**Compounds identified in lemon (Citrus limon) peel**

Lemon peel was extracted with ethanol and analysed by reversed-phase liquid chromatography with tandem mass spectrometry in positive ion mode, within a broad food survey. Compounds were named by matching fragmentation spectra to reference libraries.

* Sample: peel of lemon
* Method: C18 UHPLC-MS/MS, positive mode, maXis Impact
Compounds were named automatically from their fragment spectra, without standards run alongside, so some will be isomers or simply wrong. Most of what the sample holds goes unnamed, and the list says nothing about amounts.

Bergapten; Citropten; Feruloylputrescine; Herniarin; Isopimpinellin; Limocitrin; N-Methyltyramine; Oxypeucedanin; Phenylalanine; Tryptophan.

Several coumarins and furanocoumarins typical of lemon peel were identified, including bergapten, isopimpinellin, oxypeucedanin, citropten and herniarin. Limocitrin is a methoxylated flavonol reported from lemon, and N-methyltyramine is a known citrus amine.